**Dnajc6 (Auxilin) in Mus musculus**

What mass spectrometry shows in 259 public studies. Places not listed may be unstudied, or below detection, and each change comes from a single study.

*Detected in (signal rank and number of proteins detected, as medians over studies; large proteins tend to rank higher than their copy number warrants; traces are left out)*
• medial prefrontal cortex	no. 220 of 2400 (1 study)
• prefrontal cortex	no. 410 of 5600 (4 studies, 250 to 660)
• thalamus	no. 480 of 5200 (2 studies, 420 to 530)
• cerebral cortex	no. 470 of 4400 (16 studies, middle half 400 to 520)
• hippocampus	no. 470 of 4100 (45 studies, middle half 350 to 610)
• hippocampal neurons	no. 640 of 7300 (2 studies, 520 to 750)
• olfactory bulb	no. 450 of 3600 (3 studies, 360 to 870)
• ventral tegmental area	no. 460 of 3200 (1 study)
• brain	no. 540 of 4300 (47 studies, middle half 370 to 790)
• primary neurons	no. 790 of 9200 (1 study)
• striatum	no. 570 of 4700 (11 studies, middle half 470 to 650)
• cultured hippocampal neurons	no. 560 of 4400 (1 study)
• corpus callosum	no. 630 of 5100 (2 studies, 510 to 740)
• motor cortex	no. 420 of 2100 (1 study)
• midbrain	no. 660 of 5100 (1 study)
• frontal cortex	no. 610 of 4200 (3 studies, 330 to 850)
• mixed forebrain culture	no. 550 of 3300 (1 study)
• cortex	no. 580 of 3400 (4 studies, 370 to 850)
• nucleus accumbens	no. 420 of 1700 (4 studies, 380 to 600)
• hypothalamus	no. 680 of 3900 (9 studies, middle half 470 to 860)
• brainstem	no. 850 of 5000 (2 studies, 840 to 870)
• dentate gyrus	no. 760 of 3800 (2 studies, 510 to 1000)
• neural retina	no. 1000 of 6200 (2 studies, 750 to 1300)
• hippocampal CA pyramidal cell layer	no. 810 of 3800 (1 study)
• retina	no. 850 of 3800 (14 studies, middle half 620 to 990)
• caudate putamen	no. 540 of 1500 (1 study)
• medial forebrain bundle	no. 560 of 1500 (1 study)
• spinal cord	no. 840 of 3300 (5 studies, 460 to 1000)
• ventral mesencephalon	no. 570 of 1500 (1 study)
• cerebellum	no. 950 of 3500 (12 studies, middle half 620 to 1300)
• forebrain	no. 1100 of 4700 (2 studies, 450 to 1800)
• cortico-hippocampal neurons	no. 1000 of 3800 (1 study)
• cortical neurons	no. 1200 of 5200 (8 studies, middle half 1000 to 2200)
• dentate gyrus granule cell layer	no. 1100 of 3700 (1 study)
• Purkinje cells	no. 990 of 2600 (1 study)
• forebrain excitatory neurons	no. 1600 of 4700 (1 study)
• circle of Willis	no. 1500 of 4000 (1 study)
• hippocampal slice culture	no. 1100 of 1800 (1 study)
• kidney tubules	no. 2200 of 6100 (2 studies, 2100 to 2200)
• cortical neurons (Mus musculus with West Nile virus)	no. 1900 of 4800 (1 study)
• hippocampal graft (Homo sapiens with Mus musculus)	no. 2500 of 7600 (1 study)
• dorsal root ganglion	no. 2400 of 6600 (2 studies, 2200 to 2500)
• MIN6 cells	no. 2900 of 8300 (1 study)
• brain endothelial cells	no. 2700 of 7200 (1 study)
• lung tumor	no. 2200 of 4400 (1 study)
• pancreatic islets	no. 3000 of 7200 (4 studies, 2500 to 3900)
• thymus	no. 3200 of 7800 (3 studies, 1600 to 5300)
• astrocytes	no. 3100 of 6200 (1 study)
• embryonic cerebral cortex	no. 3100 of 6200 (2 studies, 2800 to 3400)
• preCFU-E bone marrow progenitors	no. 2600 of 4400 (1 study)
• sciatic nerve	no. 3000 of 5500 (4 studies, 1800 to 3400)
• colon (Mus musculus with Citrobacter rodentium)	no. 2800 of 4700 (1 study)
• pluripotent stem cells	no. 3400 of 7000 (1 study)
• preMegE bone marrow progenitors	no. 2700 of 4200 (1 study)
• kidney	no. 3500 of 6700 (4 studies, 3200 to 3900)
• Ba/F3 cells	no. 3000 of 4900 (1 study)
• embryonic stem cells	no. 3400 of 5700 (7 studies, 2600 to 4300)
• neuroblastoma tumor	no. 4400 of 8200 (2 studies, 4400 to 4500)
• T cells	no. 3900 of 6100 (1 study)
• CGR8 cells	no. 3900 of 6000 (1 study)
• microglia	no. 3800 of 6000 (3 studies, 3200 to 4400)
• embryo head	no. 4300 of 7400 (1 study)

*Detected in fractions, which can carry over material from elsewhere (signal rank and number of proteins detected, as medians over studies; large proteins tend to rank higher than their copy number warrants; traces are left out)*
• brain, synaptoneurosomes	no. 280 of 4300 (1 study)
• brain, synaptic vesicles	no. 270 of 3100 (1 study)
• hippocampus, FACS-sorted mossy fiber synaptosomes	no. 260 of 2400 (1 study)
• striatum synaptosomes, synaptosomes	no. 320 of 2500 (1 study)
• striatum, synaptosomes	no. 580 of 7800 (1 study)
• cerebral cortex, synaptosomes	no. 530 of 6400 (2 studies, 410 to 660)
• cortical neurons, membranes	no. 310 of 2100 (1 study)
• brain, synaptosomes	no. 300 of 1800 (1 study)
• cerebral cortex, synaptic fraction	no. 300 of 1700 (1 study)
• cerebral cortex, synaptoneurosomes	no. 550 of 5500 (2 studies, 430 to 660)
• synaptosomes	no. 360 of 2300 (2 studies, 330 to 380)
• hippocampus, synaptosomes	no. 570 of 4800 (5 studies, 360 to 740)
• hippocampus, P2 membrane fraction	no. 460 of 2900 (1 study)
• hippocampus, cytosol	no. 780 of 7800 (1 study)
• brain, mitochondria	no. 480 of 2700 (2 studies, 460 to 490)
• brain, membranes	no. 620 of 3900 (3 studies, 620 to 720)
• inferior colliculus, synaptosome-enriched P2 fraction	no. 690 of 4700 (1 study)
• cerebral cortex, cytosol	no. 1100 of 8200 (1 study)
• retina, membranes	no. 800 of 4200 (1 study)
• striatum, synaptic membranes	no. 640 of 2400 (1 study)
• cortical neuron neurites, neurites	no. 950 of 4500 (1 study)
• frontal cortex, synaptosomes	no. 780 of 3000 (1 study)
• brain and spinal cord, myelin	no. 950 of 4400 (1 study)
• cortical neuron soma, soma	no. 1600 of 5800 (1 study)

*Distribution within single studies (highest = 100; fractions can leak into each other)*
• brain 100, kidney 12, liver 8
• brain 100, kidney 18, liver 14
• brain 100, kidney 7, bone marrow 6, gonadal adipose tissue 5, down to spleen 5
• dorsal spinal cord 100, dorsal root ganglion 29, sciatic nerve 19

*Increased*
• FACS-sorted blood progenitor cells from mice | GATA-2 -77 enhancer mutant vs wild type | 19-fold (n=3)
• bone marrow-derived macrophages from mice | LPS (24 h) vs untreated, wild type | quantified only in WT LPS 24h (n=3)
• brain of C57BL/6J mice | 4 weeks vs 1 week of age | 2.3-fold (n=9)
• mouse E14 embryonic stem cells | mTOR inhibitor (48 h) vs untreated | 2.4-fold (n=3)
• mouse CCE embryonic stem cells | Lsd1 knockout vs wild type | 1.8-fold (n=4)
• kidney of C57BL/6J mice | 4 weeks vs 1 week of age | 1.8-fold (n=10)
• neocortex lysate of CD-1 mice | E15.5 vs E14 | 2.8-fold (n=3)

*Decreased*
• cytoplasmic fraction of bone marrow cells from INR leukemic mice co-cultured with bone marrow endothelial cells | Compound 27 Elovl1 inhibitor (5 days) vs vehicle | 1.5-fold (n=3)
• mouse embryonic stem cells (E14TG2a) differentiated towards epiblast-like cells | 48 h of epiblast-like cell induction vs untreated | 14-fold (n=4)
• mouse embryonic stem cells (E14TG2a) differentiated towards epiblast-like cells | 72 h of epiblast-like cell induction vs untreated | 15-fold (n=4)
• mouse CCE embryonic stem cells | wild-type LSD1 rescue vs Lsd1 knockout | 1.7-fold (n=4)
• mouse CCE embryonic stem cells | catalytic-mutant LSD1 (A540E/K662A) rescue vs Lsd1 knockout | 1.6-fold (n=4)
• epiblast-like cells differentiated for 48 h from mouse J1 embryonic stem cells vs naive mouse J1 embryonic stem cells cultured in 2i/LIF | epiblast-like cells (48 h differentiation) vs naive embryonic stem cells, both wild type | 4.3-fold (n=3)
• mouse embryonic stem cell-derived gastruloids | 48 h vs 0 h | quantified only in 0 h (n=3)
• mouse embryonic stem cell-derived gastruloids | 72 h vs 0 h | quantified only in 0 h (n=3)
• mouse embryonic stem cell-derived gastruloids | 96 h vs 0 h | quantified only in 0 h (n=3)
• mouse embryonic stem cell-derived gastruloids | 120 h vs 0 h | quantified only in 0 h (n=3)
• heart tissue of mice | heterozygous Chchd10 mutant knock-in vs wild type | 1.4-fold (n=4)
• kidney of mice with hepatocyte-specific Uox deletion and control mice | liver-specific Uox knockout vs control | 1.6-fold (n=6)
• synaptic membrane fraction from striatum of mice | glutamatergic neuron-specific Fbxo7 knockout vs wild type | 1.7-fold (n=3)

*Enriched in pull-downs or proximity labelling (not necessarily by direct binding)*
• streptavidin pull-downs of biotinylated proteins from isolated cortical blood vessels of adult mice with astrocyte-specific AAV expression | astrocyte TurboID endfoot pull-down vs tdTomato control pull-down, both LPS-injected | 2.4-fold (n=3)
• streptavidin pull-downs of biotinylated proteins from brain of adult mice | Nex-TurboID vs wild type without TurboID | 5.7-fold (n=3)
• anti-AP-2 alpha and control IgG immunoprecipitates from cerebellum of 8-week-old wild-type mice | AP-2 alpha immunoprecipitation vs control IgG immunoprecipitation | 120-fold (n=4)
• streptavidin pull-downs of TurboID-biotinylated proteins from hippocampus-cortex of adult C57BL/6J mice expressing TurboID in neurons after 5 days of biotin in drinking water | BIN1 isoform 1-TurboID vs cytosolic TurboID proximity labeling | 2.5-fold (n=9)
• streptavidin pull-downs from medial forebrain bundle of adult mice with APEX2 expressed in dopaminergic neurons | APEX2 labeling vs APEX2-negative control | 5.2-fold (n=4)

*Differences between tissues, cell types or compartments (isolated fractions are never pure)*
• Mus musculus | brain capillary fraction vs whole brain lysate | 2.3-fold lower (n=4)
• Mus musculus | isolated brain endothelial cells vs full brain tissue | 220-fold lower (n=4)
• Mus musculus | dorsal spinal cord vs dorsal root ganglia | 3.5-fold higher (n=6)
• Mus musculus | kidney vs brain | 8.2-fold lower (n=2)
• Mus musculus | kidney vs brain | 5.7-fold lower (n=2)
• Mus musculus | liver vs brain | 13-fold lower (n=2)
• Mus musculus | liver vs brain | 7.2-fold lower (n=2)
• Mus musculus | thymus vs spleen | quantified only in thymus (n=3)

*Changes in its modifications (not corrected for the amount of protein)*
• S461 phosphorylation (Q80TZ3): cortex of 4-6 week-old mice | TrkC D240A;D242A knock-in vs wild type | 1.4-fold higher (n=4)
• S478 phosphorylation (Q80TZ3): cortex of 4-6 week-old mice | TrkC D240A;D242A knock-in vs wild type | 1.3-fold lower (n=4)
• S591 phosphorylation (Q80TZ3): mouse embryonic stem cells (E14TG2a) differentiated towards epiblast-like cells | 5 min of epiblast-like cell induction vs untreated | 17-fold higher (n=4)
• S591 phosphorylation (Q80TZ3): mouse embryonic stem cells (E14TG2a) differentiated towards epiblast-like cells | 30 min of epiblast-like cell induction vs untreated | 16-fold higher (n=4)
• S591 phosphorylation (Q80TZ3): mouse embryonic stem cells (E14TG2a) differentiated towards epiblast-like cells | 1 h of epiblast-like cell induction vs untreated | 14-fold higher (n=4)
• S591 phosphorylation (Q80TZ3): Erk1-knockout, Erk2-null mouse embryonic stem cells expressing analogue-sensitive Erk2 Q103A and inducible cRAF-ErT2 | 4OHT induction of cRAF-ErT2 (2 h) vs non-induced, both with DMSO | 2.2-fold higher (n=3)
• S591 phosphorylation (Q80TZ3): Erk1-knockout, Erk2-null mouse embryonic stem cells expressing analogue-sensitive Erk2 Q103A and inducible cRAF-ErT2 | 1-NM-PP1 vs DMSO pretreatment, both with 4OHT induction | 2.3-fold lower (n=3)
• S591 phosphorylation (Q80TZ3): cultured hippocampal neurons from mouse embryos (DIV21) | high KCl (56 mM, 5 min) vs low KCl (5.6 mM, 5 min) | 1.8-fold lower (n=4)
• S595 phosphorylation (Q80TZ3): mouse Ba/F3 pro-B cells expressing JAK2 | JAK2 V617F vs wild-type JAK2, both untreated | 1.6-fold higher (n=4)
• S595 phosphorylation (Q80TZ3): mouse Ba/F3 pro-B cells expressing JAK2 | EPO vs untreated, wild-type JAK2 | 1.6-fold higher (n=4)
• S595 phosphorylation (Q80TZ3): cortex of 4-6 week-old mice | TrkC D240A;D242A knock-in vs wild type | 1.3-fold lower (n=4)
• S595 phosphorylation (Q80TZ3): mouse embryonic stem cells (E14TG2a) differentiated towards epiblast-like cells | 30 min of epiblast-like cell induction vs untreated | 10-fold higher (n=4)
• S595 phosphorylation (Q80TZ3): mouse embryonic stem cells (E14TG2a) differentiated towards epiblast-like cells | 1 h of epiblast-like cell induction vs untreated | 9-fold higher (n=4)
• S595 phosphorylation (Q80TZ3): mouse embryonic stem cells (E14TG2a) differentiated towards epiblast-like cells | 6 h of epiblast-like cell induction vs untreated | 3.2-fold higher (n=4)
• S595 phosphorylation (Q80TZ3): mouse embryonic stem cells (E14TG2a) differentiated towards epiblast-like cells | 72 h of epiblast-like cell induction vs untreated | 3.2-fold lower (n=4)
• S595 phosphorylation (Q80TZ3): Erk1-knockout, Erk2-null mouse embryonic stem cells expressing analogue-sensitive Erk2 Q103A and inducible cRAF-ErT2 | 4OHT induction of cRAF-ErT2 (2 h) vs non-induced, both with DMSO | 1.6-fold higher (n=3)
• S595 phosphorylation (Q80TZ3): Erk1-knockout, Erk2-null mouse embryonic stem cells expressing analogue-sensitive Erk2 Q103A and inducible cRAF-ErT2 | 1-NM-PP1 vs DMSO pretreatment, both with 4OHT induction | 1.7-fold lower (n=3)
• S595 phosphorylation (Q80TZ3): quiescent primary lung fibroblasts from mice, grown to confluence in culture | 32 °C vs 37 °C, both in 350 mOsm/l medium | 1.8-fold higher (n=2)
• S679 phosphorylation (Q80TZ3): cultured hippocampal neurons from mouse embryos (DIV21) | high KCl (56 mM, 5 min) vs low KCl (5.6 mM, 5 min) | 2.8-fold lower (n=4)
• S733 phosphorylation (Q80TZ3): mouse embryonic stem cells (E14TG2a) differentiated towards epiblast-like cells | 72 h of epiblast-like cell induction vs untreated | quantified only in 0 min (n=4)
• S739 phosphorylation (Q80TZ3): cultured hippocampal neurons from mouse embryos (DIV21) | high KCl (56 mM, 5 min) vs low KCl (5.6 mM, 5 min) | 1.6-fold lower (n=4)
• T590 phosphorylation (Q80TZ3): Erk1-knockout, Erk2-null mouse embryonic stem cells expressing analogue-sensitive Erk2 Q103A and inducible cRAF-ErT2 | 4OHT induction of cRAF-ErT2 (2 h) vs non-induced, both with DMSO | 1.9-fold higher (n=3)
• T590 phosphorylation (Q80TZ3): Erk1-knockout, Erk2-null mouse embryonic stem cells expressing analogue-sensitive Erk2 Q103A and inducible cRAF-ErT2 | 1-NM-PP1 vs DMSO pretreatment, both with 4OHT induction | 1.9-fold lower (n=3)
• T590+S595 phosphorylation (Q80TZ3): hippocampus of 4-week-old mice | TrkC D240A;D242A knock-in vs wild type | 1.5-fold higher (n=4)
• T691 phosphorylation (Q80TZ3): cultured hippocampal neurons from mouse embryos (DIV21) | high KCl (56 mM, 5 min) vs low KCl (5.6 mM, 5 min) | 3.1-fold lower (n=4)